**Cupriavidus necator H16_A2215 (Dienelactone hydrolase family protein) [Q0K9K9]**

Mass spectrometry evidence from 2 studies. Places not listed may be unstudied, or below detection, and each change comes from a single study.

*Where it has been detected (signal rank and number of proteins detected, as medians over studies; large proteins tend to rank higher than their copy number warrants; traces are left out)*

* cultured cells  #650 of 3100 (2 studies, 190 to 1100)

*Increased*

* Cupriavidus necator H16 strain 2071 autotrophic cultures | 5% CO2 vs 0.05% CO2 | 2.3-fold (n=3)

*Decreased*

* Cupriavidus necator H16 cells from substrate-limited chemostats | dilution rate 0.25 per h vs 0.05 per h, both fructose-limited | 4.6-fold (n=4)
* Cupriavidus necator H16 cells from substrate-limited chemostats | dilution rate 0.25 per h vs 0.05 per h, both formate-limited | 3.1-fold (n=4)